**Abasic-modified versus wild-type miR-34a mimic in human HEK293T cells**

Two versions of a miR-34a mimic were transfected into HEK293T cells and compared after 48 hours. One is wild-type and the other carries abasic nucleotides at positions 13 and 14, which blocks supplementary pairing while keeping the seed. Proteins higher with the modified mimic are likely those whose repression depends partly on pairing beyond the seed.

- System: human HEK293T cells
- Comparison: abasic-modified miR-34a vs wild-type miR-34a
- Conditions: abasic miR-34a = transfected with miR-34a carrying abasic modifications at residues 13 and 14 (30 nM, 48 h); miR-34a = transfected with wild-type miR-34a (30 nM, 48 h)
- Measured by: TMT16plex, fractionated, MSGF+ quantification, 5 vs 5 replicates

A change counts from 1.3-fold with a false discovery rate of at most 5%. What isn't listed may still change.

Of 8874 proteins compared, 4 were higher and none lower in “abasic miR-34a” than in “miR-34a”.

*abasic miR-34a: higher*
- Cysteine rich with EGF like domains 1 (CRELD1)	1.4x, 5/5 agree
- RNA binding motif protein 38 (RBM38)	1.4x, 5/5 agree
- UL16-binding protein 2 (ULBP2)	1.3x, 5/5 agree
- Poly(rC) binding protein 4 (PCBP4)	1.3x, 5/5 agree

Few proteins pass the test for a difference, suggesting that for most targets pairing at positions 13–14 contributes little to repression at the protein level. CRELD1 and ULBP2 are reduced by both mimics relative to control but escape repression partly when positions 13–14 cannot pair.